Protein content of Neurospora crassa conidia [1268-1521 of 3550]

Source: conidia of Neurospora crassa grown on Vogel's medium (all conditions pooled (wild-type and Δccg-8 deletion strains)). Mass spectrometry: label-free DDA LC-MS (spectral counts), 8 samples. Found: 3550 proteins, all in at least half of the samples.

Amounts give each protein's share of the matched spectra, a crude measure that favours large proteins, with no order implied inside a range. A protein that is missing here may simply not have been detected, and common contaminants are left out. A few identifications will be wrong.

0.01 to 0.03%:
gene,name
AIM41,Altered inheritance of mitochondria protein 41
apg-5,Ubiquitin-like modifier-activating enzyme atg7
apg-6,Autophagy-related protein 8
arg-12,"Ornithine carbamoyltransferase, mitochondrial"
B13D24.010,NADH-ubiquinone oxidoreductase 21.3 kDa subunit
B2O8.190,Probable small nuclear ribonucleoprotein F
bbp-1,Branchpoint-bridging protein
cbr1,NADH-cytochrome b5 reductase 1
ccr4,CCR4-Not complex 3'-5'-exoribonuclease subunit Ccr4
crp-28,Small ribosomal subunit protein uS12
csn-5,COP9 signalosome complex subunit 5
des,"ATP synthase subunit delta, mitochondrial"
dnr-8,Flap endonuclease 1
drh-15,"ATP-dependent RNA helicase mrh4, mitochondrial"
dut-1,Deoxyuridine 5'-triphosphate nucleotidohydrolase
dys-1,Deoxyhypusine synthase
ena-1,P-type Na(+) transporter
erb1,Ribosome biogenesis protein erb1
fac-2,F-actin-capping protein subunit beta
gcs-1,Glutamate--cysteine ligase
gh13-5,Alpha-glucosidase
gpe-1,tRNA N6-adenosine threonylcarbamoyltransferase
gst-1,Glutathione transferase
has-1,ATP-dependent RNA helicase has-1
hat-1,Histone acetyltransferase type B catalytic subunit
hsp90a,Heat shock protein 90-associated
iap-1,Intermembrane space AAA protease IAP-1
iml2,Inclusion body clearance protein iml2
inh1,"F(1)-ATPase inhibitor IF(1), mitochondrial"
iws-1,Transcription factor iws-1
lea-1,U2 small nuclear ribonucleoprotein A'
leu-5,"Leucine--tRNA ligase, mitochondrial"
lia1,Deoxyhypusine hydroxylase
met-2,Cystathionine beta-lyase
met-7,Cystathionine gamma-synthase
mic10,MICOS complex subunit mic10
mrpl13,Large ribosomal subunit protein mL50
mrpl7,Large ribosomal subunit protein uL5m
mrps35,Small ribosomal subunit protein mS45
mrt4,Ribosome assembly factor mrt4
msp-45,Mitochondrial escape protein 2
NCU00030,Endonuclease
NCU00170,DNAJ domain-containing protein
NCU00210,Nuclear cap-binding protein subunit 2
NCU00227,Sidoreflexin
NCU00232,ribonuclease Z
NCU00242,V-SNARE
NCU00293,NAD(+) diphosphatase
NCU00364,DUF1749-domain-containing protein
NCU00369,Dephospho-CoA kinase
NCU00434,Protein phosphatase 2C isoform beta
NCU00466,glutamate--tRNA ligase
NCU00522,Cystathionine beta-lyase
NCU00536,Homoserine O-acetyltransferase
NCU00541,Uncharacterized protein
NCU00590,Pyridoxamine 5'-phosphate oxidase putative domain-containing protein
NCU00687,Pal1-domain-containing protein
NCU00770,ARM repeat-containing protein
NCU00891,D-xylulose reductase
NCU01063,AA1-like domain-containing protein
NCU01064,Conidiation protein con-6
NCU01140,proton-translocating NAD(P)(+) transhydrogenase
NCU01171,DNA replication licensing factor MCM5
NCU01219,Glutaredoxin
NCU01235,Splicing factor 3a subunit 3
NCU01275,Oxidoreductase
NCU01283,Uncharacterized protein
NCU01304,Mitochondrial mRNA processing protein PET127
NCU01388,"Alpha-1,2-mannosyltransferase"
NCU01402,"Indoleamine 2,3-dioxygenase"
NCU01515,DNA-directed RNA polymerase II polypeptide
NCU01612,RNA helicase
NCU01860,ATP-grasp domain-containing protein
NCU01912,dolichyl-phosphate-mannose--protein mannosyltransferase
NCU01918,Actin-related protein 2/3 complex subunit 4
NCU01938,Transcription factor RfeG
NCU01979,Catechol dioxygenase
NCU02004,phosphoserine phosphatase
NCU02013,MICOS complex subunit mic19
NCU02025,Nup53p-like protein
NCU02281,ubiquitinyl hydrolase 1
NCU02293,Cytochrome c oxidase subunit 6B-like protein new16
NCU02310,Orc1-like AAA ATPase domain-containing protein
NCU02335,Short chain dehydrogenase
NCU02385,THUMP domain-containing protein
NCU02395,uroporphyrinogen-III synthase
NCU02450,Threonine dehydratase
NCU02533,DNA-directed RNA polymerase I and III polypeptide
NCU02570,WD domain-containing protein
NCU02595,DUF1687-domain-containing protein
NCU02599,Endoplasmic reticulum transmembrane protein
NCU02610,Dynein light chain
NCU02634,Pru domain-containing protein
NCU02644,DUF8032 domain-containing protein
NCU02693,C-3 sterol dehydrogenase/C-4 decarboxylase
NCU02700,DUF3074 domain-containing protein
NCU02718,DUF3824 domain-containing protein
NCU02720,HTH La-type RNA-binding domain-containing protein
NCU02726,ethanolamine kinase
NCU02773,Uncharacterized protein
NCU03042,U2 snRNP component prp10
NCU03092,Nuclear localization sequence binding protein
NCU03130,Uncharacterized protein
NCU03313,Uncharacterized protein
NCU03500,Aminotransferase
NCU03625,Small nuclear ribonucleoprotein Sm D3
NCU03648,Glutaminase A
NCU03693,Oxidoreductase
NCU03768,asparaginase
NCU03778,Small nuclear ribonucleoprotein Sm D2
NCU03786,Serine/threonine-protein phosphatase 2A 56 kDa regulatory subunit
NCU03855,General negative regulator of transcription subunit
NCU03922,Hydroxymethylglutaryl-CoA synthase
NCU03963,S-methyl-5'-thioadenosine phosphorylase
NCU03989,Mitochondrial thiamine pyrophosphate carrier 1
NCU04016,Phosphoglycerate mutase
NCU04097,ABC transporter
NCU04228,Phytanoyl-CoA dioxygenase
NCU04429,"Phosphatidate cytidylyltransferase, mitochondrial"
NCU04466,Cyanamide hydratase
NCU04727,Glucosamine-6-phosphate isomerase
NCU04855,C2HC5 finger protein
NCU04905,S-adenosyl-L-methionine-dependent methyltransferase
NCU04907,S-adenosyl-L-methionine-dependent methyltransferase
NCU04921,DUF1295 domain-containing protein
NCU05005,HHE domain-containing protein
NCU05075,Mitochondrial tricarboxylate transporter
NCU05160,ATP-dependent Zn protease
NCU05279,Rhodanese domain-containing protein
NCU05345,Zearalenone lactonase
NCU05512,Copper resistance protein Crd2
NCU05652,Uncharacterized protein
NCU05716,Defective in cullin neddylation protein
NCU05828,Amidohydrolase-related domain-containing protein
NCU05838,Mitochondrial inner membrane protein 1
NCU05959,Vesicle transport V-SNARE protein VTI1
NCU06010,Mutanase
NCU06039,WD repeat protein
NCU06042,Fumarate reductase
NCU06131,Tip elongation aberrant protein 3
NCU06145,RING-6
NCU06191,Glutathione synthetase
NCU06410,GTP-binding protein YPT52
NCU06659,GTP-binding protein
NCU06700,Alpha/beta hydrolase
NCU06711,Lysine decarboxylase-like protein
NCU06726,Nitrilase
NCU06804,Phenol 2-monooxygenase
NCU06809,Hormone-sensitive lipase
NCU06856,Ubiquitin fusion degradation protein
NCU06876,Adenosine 5'-monophosphoramidase
NCU06882,RBR-type E3 ubiquitin transferase
NCU06893,CUE domain-containing protein
NCU06895,Cytochrome P450 4A5
NCU06942,Vacuolar protein sorting-associated protein VPS4
NCU07061,Uncharacterized protein
NCU07127,Dienelactone hydrolase
NCU07197,Arsenate reductase
NCU07232,Heat shock protein 30
NCU07263,Carnitine/acyl carnitine carrier
NCU07269,"Alpha-1,2-mannosidase"
NCU07287,Uncharacterized protein
NCU07363,Uncharacterized protein
NCU07382,U6 snRNA-associated Sm-like protein LSm2
NCU07421,RRM domain-containing protein
NCU07468,NAD dependent epimerase/dehydratase
NCU07494,Ribosome recycling factor domain-containing protein
NCU07503,Uncharacterized protein
NCU07562,60S ribosomal protein L43
NCU07714,ARM repeat-containing protein
NCU07723,Norsolorinic acid reductase
NCU07855,FAR1 domain-containing protein
NCU07874,Nuclear and cytoplasmic polyadenylated RNA-binding protein pub1
NCU07991,DUF292 domain-containing protein
NCU08018,Fumarylacetoacetate hydrolase
NCU08022,Poly(A) polymerase
NCU08110,Vacuolar transporter chaperone 4
NCU08137,"37S ribosomal protein YMR-31, mitochondrial"
NCU08183,Methyltransferase type 11 domain-containing protein
NCU08298,Lysophospholipase
NCU08568,ADP-ribose pyrophosphatase
NCU08607,Endoplasmic reticulum-Golgi intermediate compartment protein
NCU08663,60S ribosomal export protein NMD3
NCU08666,HAD superfamily hydrolase
NCU08695,Uncharacterized protein
NCU08743,Inorganic phosphate transporter
NCU08811,Arf GTPase-activating protein
NCU08840,Chromatin remodeling complex subunit
NCU08954,YCII-related domain-containing protein
NCU08996,SnoaL-like domain-containing protein
NCU09109,60S ribosomal protein L33
NCU09116,Aromatic aminotransferase Aro8
NCU09194,Nuclease S1
NCU09249,Prefoldin subunit 2
NCU09300,RNA polymerase II subunit A C-terminal domain phosphatase
NCU09347,"Fructose-2,6-bisphosphatase"
NCU09371,"6,7-dimethyl-8-ribityllumazine synthase"
NCU09380,Pumilio domain-containing protein
NCU09402,Beta-lactamase-related domain-containing protein
NCU09469,EF hand domain-containing protein
NCU09521,Glutamate-rich WD repeat-containing protein 1
NCU09533,NAD binding Rossmann fold oxidoreductase
NCU09600,Dienelactone hydrolase
NCU09682,Secreted glycosyl hydrolase
NCU09705,GAL10
NCU09707,Eukaryotic translation initiation factor 3 subunit K
NCU09744,Nuclear pore complex subunit
NCU09746,"Gephyrin, variant"
NCU09803,Thioredoxin
NCU09814,Nuclear pore complex protein
NCU09892,proline--tRNA ligase
NCU09930,Folic acid synthesis protein
NCU10273,Hsc70 cochaperone
NCU10498,60S ribosomal protein L35
NCU10715,Oxysterol binding protein
NCU11102,SCJ1
NCU11187,Signal sequence receptor alpha subunit
NCU11201,Phosphoglycerate mutase
NCU11323,Uncharacterized protein
NCU11356,Phenazine biosynthesis PhzC/PhzF protein
NCU11371,COBW domain-containing protein 1
NCU12152,NmrA-like domain-containing protein
ncw-6,Non-anchored cell wall protein 6
ndi-1,Pyridine nucleotide-disulfide oxidoreductase
nma111,Pro-apoptotic serine protease nma111
npd-2,2-nitropropane dioxygenase family oxidoreductase
npl4,Nuclear protein localization protein 4
nuc-2,Ankyrin repeat protein nuc-2
nuo18.4,NADH:ubiquinone oxidoreductase 18.4kD subunit
os-5,mitogen-activated protein kinase kinase
pcb-3,Proteasome subunit beta
ppi-1,Peptidyl-prolyl cis-trans isomerase-like 1
ppi-2,Peptidyl-prolyl cis-trans isomerase-like 2
prd-4,Serine/threonine-protein kinase chk2
prm-3,Protein arginine methyltransferase RmtB
qde-2,Post-transcriptional silencing protein QDE-2
rpa-2,Replication protein A-2
rpl-15,Large ribosomal subunit protein eL15
rpl-38,Large ribosomal subunit protein eL38
rsm24,Small ribosomal subunit protein mS35
rsm28,Small ribosomal subunit protein mS46
scp,Extracellular serine carboxypeptidase
sec-61,Protein transport protein SEC61 subunit alpha
snx-3,Sorting nexin-3
srdD,Cupin-domain-containing oxidoreductase srdD
stk-30,Protein kinase
stk-50,Serine/threonine-protein kinase gad8
thr-4,homoserine kinase
tim10,Mitochondrial import inner membrane translocase subunit tim10
tng,Serine/threonine-protein phosphatase
tsn,Recombination hotspot-binding protein
utr4,Enolase-phosphatase E1
vsp-5,Sorting nexin-4
xr,Xylose reductase